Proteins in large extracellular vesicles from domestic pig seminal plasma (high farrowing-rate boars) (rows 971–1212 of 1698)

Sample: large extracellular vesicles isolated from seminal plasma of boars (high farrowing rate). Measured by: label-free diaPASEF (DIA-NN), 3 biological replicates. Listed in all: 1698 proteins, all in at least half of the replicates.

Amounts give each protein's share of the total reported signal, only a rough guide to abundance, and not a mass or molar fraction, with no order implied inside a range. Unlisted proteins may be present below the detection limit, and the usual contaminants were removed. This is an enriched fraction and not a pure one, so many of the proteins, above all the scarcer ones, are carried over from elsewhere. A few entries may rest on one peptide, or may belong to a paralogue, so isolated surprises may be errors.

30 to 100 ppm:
A0A287A856 (Prostate and testis expressed 2); A0A287AYR7 (Beta-defensin 109-like); A0A480RMD6 (Acid sphingomyelinase-like phosphodiesterase 3b isoform X2); A0A4X1T9Q0 (EGF like repeats and discoidin domains 3); A0A4X1VBY1 (MAGE domain-containing protein); A0A4X1VKL9 (AHNAK nucleoprotein); A0A8D0NDK1 (SEA domain-containing protein); A0A8D0NEE6 (Alkaline phosphodiesterase I); A0A8D0WQ90 (Non-specific serine/threonine protein kinase); A0A8D1NCQ4 (Kalirin RhoGEF kinase); A0A8D1QJ40 (Uncharacterized protein); A0A8D1RBC4; ABHD14A (Protein ABHD14A) [A0A287B2H1]; ADAM2 (Disintegrin and metalloproteinase domain-containing protein 2) [A0A4X1VW69]; ADD3 (Adducin 3) [A0A4X1TEQ8]; ADGRG2 (Adhesion G-protein coupled receptor G2) [A0A5G2QMM3]; ADI1 (Acireductone dioxygenase) [A0A8D0SNL7]; ADSS (Adenylosuccinate synthetase isozyme 2) [A0A8D1X486]; ALAD (Delta-aminolevulinic acid dehydratase) [A0A287BGW4]; ALDH1A3 (Aldehyde dehydrogenase 1A1) [A0A480JMD7]; ANKDD1B (Ankyrin repeat and death domain containing 1B) [A0A5G2R271]; AQP2 (Aquaporin-2) [A0A4X1W746]; ARAF (non-specific serine/threonine protein kinase) [A0A5S6GYA9]; ARHGAP12 (Rho GTPase-activating protein 12) [A0A286ZJ58]; ASS1 (Argininosuccinate synthase) [A0A287A9G4]; ATP13A3 (Polyamine-transporting ATPase 13A3) [A0A286ZYZ2].
ATP1B3 (Sodium/potassium-transporting ATPase subunit beta) [A0A0B8RT78]; ATP6V0A1 (V-type proton ATPase subunit a) [A0A287ABM6]; ATRN (Attractin) [A0A5K1UYV7]; AZGP1 (Alpha-2-glycoprotein 1, zinc-binding) [A0A287BJ64]; B3GNT7 (Hexosyltransferase) [A0A287BKI9]; B3GNT8 (Hexosyltransferase) [A0A286ZLM1]; B4GALNT3 (Beta-1,4-N-acetylgalactosaminyltransferase) [A0A287AZV6]; BCAS1 (Brain enriched myelin associated protein 1) [A0A286ZVB0]; BCR (BCR activator of RhoGEF and GTPase) [A0A287AIC4]; BLMH (Bleomycin hydrolase) [A0A4X1U0S4]; BPNT1 (3'(2'),5'-bisphosphate nucleotidase 1) [A0A287A5D6]; BSPRY (B-box and SPRY domain containing) [A0A8D1BXD8]; BZW1 (Basic leucine zipper and W2 domains 1) [A0A287BJF3]; CA2 (Carbonic anhydrase) [A0A287B6M0]; CCS (Copper chaperone for superoxide dismutase) [A0A286ZIZ7]; CCT5 (T-complex protein 1 subunit epsilon) [I3LR32]; CD36 (Platelet glycoprotein 4) [A0A0B8RW07]; CD46 (Membrane cofactor protein) [A0A8D0YMJ5]; CEACAM20 (Ig-like domain-containing protein) [A0A8D2AC95]; CHD3 (Chromodomain helicase DNA binding protein 3) [A0A286ZUW6]; CLTA (Clathrin light chain) [A0A286ZLL7]; CNKSR3 (CNKSR family member 3) [F1SB22]; CREBZF (CREB/ATF bZIP transcription factor) [A0A4X1U8I8]; CSNK1G2 [A0A286ZTG8]; CTSD (Cathepsin D) [A0A286ZX26]; CTSF (Cathepsin F) [A0A4X1TK34].
DAG1 (Dystroglycan 1) [A0A0B8S096]; DIS3L2 (DIS3-like exonuclease 2) [A0A286ZQQ2]; DNAJA4 (DnaJ heat shock protein family (Hsp40) member A4) [F6PUU1]; DNAJB1 (DnaJ heat shock protein family (Hsp40) member B1) [A0A4X1V366]; DNAJB6 (DnaJ heat shock protein family (Hsp40) member B6) [A0A8D1DIE3]; DNPEP (Aspartyl aminopeptidase) [A0A287A7C2]; DSC2 (Desmocollin 2) [A0A287A191]; EDF1 (Endothelial differentiation-related factor 1) [A0A287BNW6]; EEF1G (Elongation factor 1-gamma) [F1RPW9]; EFR3A (Protein EFR3 homolog A) [A0A287AYC0]; EIF4H (Eukaryotic translation initiation factor 4H) [A0A480PPD4]; ETHE1 (Persulfide dioxygenase ETHE1, mitochondrial) [F1RMV5]; EXOC8 (Exocyst complex component 8) [A0A287AA07]; F1RM58 (Uncharacterized protein); FADD (FAS-associated death domain protein) [A0A4X1SI57]; FAM177A1 (Family with sequence similarity 177 member A1) [A0A287AWY8]; FAM213B (Prostamide/prostaglandin F synthase) [A0A1B1V5U4]; FBP1 (Fructose-1,6-bisphosphatase 1) [A0A4X1UZ54]; FGF7 [A0A286ZPC6]; FIBCD1 (Fibrinogen C domain containing 1) [F1S0X3]; FNBP1L (Formin-binding protein 1-like) [A0A286ZYH9]; FTH1 (Ferritin) [A0A287AL10]; FUT8 (Alpha-(1,6)-fucosyltransferase) [F1SA54]; GALK1 (Galactokinase) [A0A4X1UWR1]; GALNT4 (Polypeptide N-acetylgalactosaminyltransferase) [A0A5G2R0V1]; GK (glycerol kinase) [A0A4X1VBC9].
GLB1L3 [A0A4X1V7L6]; GLCE (heparosan-N-sulfate-glucuronate 5-epimerase) [A0A0B8RZK0]; GLRX3 (Glutaredoxin-3) [A0A480M761]; GMPR (GMP reductase) [A0A4X1SPZ1]; GNG7 (Guanine nucleotide-binding protein subunit gamma) [A0A287AHC5]; GNPTG (N-acetylglucosamine-1-phosphotransferase subunit gamma) [A0A8D1WNK4]; GSK3B (Glycogen synthase kinase-3 beta) [A0A0B8S076]; GSTA1 [A0A287AK88]; HADH (3-hydroxyacyl-CoA dehydrogenase) [A0A2C9F3C3]; HEXA (Beta-hexosaminidase) [A0A287A7V3]; HGS (Hepatocyte growth factor-regulated tyrosine kinase substrate) [A0A286ZKS6]; HK1 (hexokinase) [A0A5G2R0B1]; HNRNPK (Heterogeneous nuclear ribonucleoprotein K) [A0A287A699]; HSPA1L [A0A8D0LX95]; HSPA4 [A0A4X1UY89]; HTATIP2 (Protein HTATIP2) [A0A5G2QQJ7]; HYI (Putative hydroxypyruvate isomerase) [A0A480XGR1]; ISOC1 (Isochorismatase domain-containing protein 1) [A0A4X1UG14]; ITGAV (Integrin alpha-V) [A0A0B8S065]; KIAA1549 (KIAA1549) [F1SR15]; LIMS1 (LIM and senescent cell antigen-like-containing domain protein) [A0A287BG02]; LIPA (Lipase) [A0A0B8RZF0]; LOC100515176 (tryptase) [F1SHY5]; LOC100518097 (SH2 domain-containing protein) [I3L7E2]; LOC100522569 (Complement C1q and tumor necrosis factor-related protein 9A) [F1RTM0]; LRATD2 (LRAT domain containing 2) [A0A4X1SY15].
LRRC47 (Leucine-rich repeat-containing protein 47) [A0A287AYY7]; LYPLA1 (Acyl-protein thioesterase 1) [A0A0B8RTH9]; MAPK3 (Mitogen-activated protein kinase) [A0A480NH74]; MAPKAPK5 (MAP kinase-activated protein kinase 5) [A0A5K1U771]; MARCKSL1 (MARCKS-related protein) [A0A287B4N8]; MED18 (Phosphatase and actin regulator 4) [A0A4X1THP7]; MGAT2 (Alpha-1,6-mannosyl-glycoprotein 2-beta-N-acetylglucosaminyltransferase) [A0A5G2QG83]; MGRN1 (E3 ubiquitin-protein ligase) [A0A287AWE1]; MRI1 (Methylthioribose-1-phosphate isomerase) [A0A480PMH3]; MTAP (S-methyl-5'-thioadenosine phosphorylase) [A0A4X1WC51]; MTR (Methionine synthase) [A0A8D0PDQ8]; MYH10 [A0A4X1VRW2]; MYL12A (Myosin light chain 12A) [A0A4X1VQ69]; MYO1E (Myosin IE) [A0A0B8RSK1]; NAALADL1 (Aminopeptidase NAALADL1) [A0A4X1V4E6]; NARS1 (Asparagine--tRNA ligase, cytoplasmic) [A0A287A133]; NCK1 (Cytoplasmic protein) [I3LP69]; NCKAP1L (NCK associated protein 1 like) [K9IWB5]; NDRG4 (Protein NDRG4) [A0A287AIR1]; NEDD8 (Ubiquitin-like protein NEDD8) [A0A287AE63]; NF2 (Merlin) [A0A287A495]; NHLRC2 (NHL repeat-containing protein 2) [A0A4X1T373]; NSF (Vesicle-fusing ATPase) [A0A287AYL9]; NSFL1C (NSFL1 cofactor p47) [A0A287AGR0]; NUCB2 (Nucleobindin 2) [A0A4X1TDH4]; NUDC (Nuclear migration protein nudC) [A0A287B8R2].
NUDT16 (U8 snoRNA-decapping enzyme) [A0A287B341]; NUDT5 (ADP-sugar pyrophosphatase) [A0A480XE17]; OSBP (Oxysterol-binding protein) [A0A8D0Y765]; P2RX2 (P2X purinoceptor) [A0A8D1GUK5]; PA2G4 (Proliferation-associated protein 2G4) [A0A0B8RZA9]; PABPC1 (Polyadenylate-binding protein) [A0A286ZZL8]; PAFAH1B2 (Platelet-activating factor acetylhydrolase IB subunit alpha2) [A0A4X1SWN4]; PARD6B (Par-6 family cell polarity regulator beta) [A0A4X1UH04]; PARP1 (Poly [ADP-ribose] polymerase) [A0A0B8RZA8]; PARPBP [A0A287BFK2]; PBLD (Phenazine biosynthesis like protein domain containing) [A0A286ZTC2]; PDIA4 (Protein disulfide-isomerase) [A0A4X1UMZ2]; PDZD9 (PDZ domain-containing protein 9 isoform X2) [A0A287B346]; PEF1 (Peflin) [A0A287AG15]; PFDN2 (Prefoldin subunit 2) [F1S192]; PIP4K2A [A0A286ZQ65]; PIR (Pirin) [A0A4X1UX37]; PLA2R1 (Secretory phospholipase A2 receptor) [A0A8W4FJN7]; PLOD2 (Procollagen-lysine,2-oxoglutarate 5-dioxygenase 2) [A0A287BJL8]; PLPBP (Pyridoxal phosphate homeostasis protein) [A0A4X1VVV5]; PPIC (Peptidyl-prolyl cis-trans isomerase) [A0A287AEA2]; PPID (Peptidyl-prolyl cis-trans isomerase D) [A0A4X1TWD1]; PPIL1 (Peptidyl-prolyl cis-trans isomerase) [A0A4X1STN7]; PPP3CA (Serine/threonine-protein phosphatase) [A0A286ZXJ6]; PRKACA (cAMP-dependent protein kinase catalytic subunit alpha) [A0A4X1V8A4]; PROSER2 (Proline and serine rich 2) [A0A4X1TCY4].
PRPS2 (Ribose-phosphate pyrophosphokinase 2) [A0A1B2TT56]; PRR14 (Proline rich 14) [A0A287ADY8]; PSMA1 (Proteasome subunit alpha type) [A0A5G2QI19]; PSMB1 (Proteasome subunit beta) [A0A287BPP9]; PTCHD3 (Patched domain containing 3 (gene/pseudogene)) [A0A8W4FH35]; PTGR2 (Prostaglandin reductase 2) [A0A4X1TM83]; PTK7 (Inactive tyrosine-protein kinase 7) [A0A8D0RVQ9]; PTPN13 (Tyrosine-protein phosphatase non-receptor type 13) [A0A287AUM0]; PTTG1IP (PTTG1 interacting protein) [A0A4X1T6M5]; PYCARD (Apoptosis-associated speck-like protein containing a CARD) [A0A0B8RTB5]; RAB11FIP2 (Rab11 family-interacting protein 2) [A0A287BJL3]; RAB18 (Ras-related protein Rab-18) [A0A4X1U5P7]; RAB22A (RAB22A, member RAS onco family) [A0A4X1UN90]; RAB25 (Ras-related protein Rab-25) [A0A287BR95]; RAB2A (RAB2A, member RAS oncogene family) [A0A0B8RSC2]; RAB9A (small monomeric GTPase) [F1SRI1]; RANBP1 (Ran-specific GTPase-activating protein) [A0A287BA60]; RAP1GDS1 (Rap1 GTPase-GDP dissociation stimulator 1) [A0A286ZX58]; RBKS (Ribokinase) [A0A287A7K4]; RDH14 (Retinol dehydrogenase 14) [A0A4X1U5S6]; RENBP (N-acylglucosamine 2-epimerase) [A0A4X1VEH6]; RFFL (RING-type E3 ubiquitin transferase) [A0A0B8RTA4]; RGMA (Repulsive guidance molecule A isoform 1) [A0A287BPV6]; RHEB (GTP-binding protein Rheb) [A0A287A6X6]; RNPEP (Aminopeptidase B) [A0A287AM26]; RPL12 (Large ribosomal subunit protein uL11) [A0A0B8RZ72].
RPL23A (Large ribosomal subunit protein uL23) [A0A286ZL51]; RPS14 (Small ribosomal subunit protein uS11) [A0A287BHE7]; RPS25 (40S ribosomal protein S25) [A0A4X1SLJ1]; RPS3 (Small ribosomal subunit protein uS3) [A0A4X1UI33]; RPS8 (40S ribosomal protein S8) [A0A4X1W9D1]; RTCB (RNA-splicing ligase RtcB homolog) [A0A4X1SVD1]; RTN4R (Reticulon 4 receptor) [A0A286ZLA8]; RUVBL1 (RuvB-like helicase) [F1SPF6]; S100A10 (Protein S100-A10) [F2Z5M2]; S100A13 (Protein S100-A13) [A0A287BEK8]; S100A14 (Protein S100-A14) [A0A8D1ITX3]; SCAMP5 (Secretory carrier-associated membrane protein) [A0A4X1TPI9]; SCPEP1 (Carboxypeptidase) [A0A286ZPM8]; SCRN2 (Secernin-2) [A0A287BJ40]; SDCBP2 (Syndecan binding protein 2) [A0A5G2QRN9]; SEMA3F (Semaphorin 3F) [A0A287A3E9]; SEPTIN8 (Septin) [A0A287AWW1]; SERINC5 (Serine incorporator 5) [A0A4X1T661]; SERPINA1 (Serpin family A member 1) [A0A287ALA1]; SERPINB10 (Serpin B10) [A0A4X1TSR5]; SETX (Putative helicase senataxin isoform 1) [A0A287A8P6]; SH3BP2 (SH3 domain binding protein 2) [A0A8D0NHF2]; SH3BP4 (SH3 domain-binding protein 4) [A0A287AAN4]; SH3GLB2 (Endophilin-B2) [A0A287A0E2]; SHC1 (SHC-transforming protein 1) [A0A8D1BR96]; SLC26A4 (Pendrin) [A0A480E679].
SLC7A3 (Cationic amino acid transporter 3) [A0A480MHE7]; SMPD1 (Sphingomyelin phosphodiesterase) [A0A8D0PY39]; SMPDL3B (Sphingomyelin phosphodiesterase acid like 3B) [A0A287BQT0]; SNED1 (Sushi, nidogen and EGF-like domain-containing protein 1) [A0A5G2Q812]; SPEF2 (Sperm flagellar 2) [A0A4X1TD45]; SPTBN1 (Spectrin beta chain) [A0A287B8N2]; STMN2 [F1RWM1]; TALDO1 (Transaldolase) [A0A287BQ72]; TAOK1 (non-specific serine/threonine protein kinase) [F1RN84]; TAOK3 (Serine/threonine-protein kinase TAO3) [A0A4X1TUN3]; TBCB (Tubulin-folding cofactor B) [A0A8D0NB74]; TCP1 (T-complex protein 1 subunit alpha) [A0A8D1SZI5]; TEX54 (Testis expressed 54) [A0A8W4FMD0]; TIMP1 (Metalloproteinase inhibitor 1) [F1RWV2]; TMBIM1 (Transmembrane BAX inhibitor motif containing 1) [A0A5G2R7N2]; TMPRSS4 (Transmembrane serine protease 4) [A0A4X1STB8]; TOM1L2 (TOM1-like protein 2 isoform 3) [A0A287BAN7]; TRAPPC3 (Trafficking protein particle complex subunit) [A0A287AWQ9]; TTYH3 (Protein tweety homolog) [A0A8W4F9N6]; UAP1L1 (UDP-N-acetylhexosamine pyrophosphorylase-like protein 1) [A0A287AAG0]; UBE2O ((E3-independent) E2 ubiquitin-conjugating enzyme) [A0A287B778]; UBTD1 (Ubiquitin domain containing 1) [A0A4X1U675]; UBXN6 (UBX domain-containing protein 6) [A0A287AXN7]; UCHL3 (Ubiquitin carboxyl-terminal hydrolase) [A0A4X1VAA0]; UGP2 (UTP--glucose-1-phosphate uridylyltransferase) [A0A286ZI08]; UROS (Uroporphyrinogen-III synthase) [A0A286ZT98].
VBP1 (Prefoldin subunit 3) [A0A4X1T8E4]; VPS35 (Vacuolar protein sorting-associated protein 35) [A0A5G2R4Q7]; WIPF2 (WAS/WASL interacting protein family member 2) [A0A4X1UEN7]; YAP1 (Transcriptional coactivator YAP1) [A0A286ZNK4]; YARS1 (Tyrosine--tRNA ligase) [I3L804]; ZBTB18 (Zinc finger and BTB domain-containing protein 18) [A0A287BB36]; ZNF185 (Zinc finger protein 185 with LIM domain) [A0A5G2QC61]; ZNRF2 (E3 ubiquitin-protein ligase ZNRF2) [A0A287B011].